## BP1723 Exported protein, Bordetella pertussis

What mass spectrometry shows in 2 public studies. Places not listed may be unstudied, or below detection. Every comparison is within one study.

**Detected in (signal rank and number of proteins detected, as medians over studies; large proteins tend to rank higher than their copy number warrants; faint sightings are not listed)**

- cultured cells  rank 1100 of 2300 (1 study)

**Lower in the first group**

- Bordetella pertussis Tohama I cultured in Steiner-Scholte medium; hfq deletion vs wild type, both in iron-replete medium: quantified only in WT iron-replete (n=4)
- Bordetella pertussis Tohama I cultured in Steiner-Scholte medium; hfq deletion vs wild type, both in iron-depleted medium: quantified only in WT iron-depleted (n=4)
- Bordetella pertussis Tohama I cells grown in Stainer-Scholte medium; 50 mM MgSO4 modulating conditions vs non-modulating conditions, in wild type: 5.2× (n=5)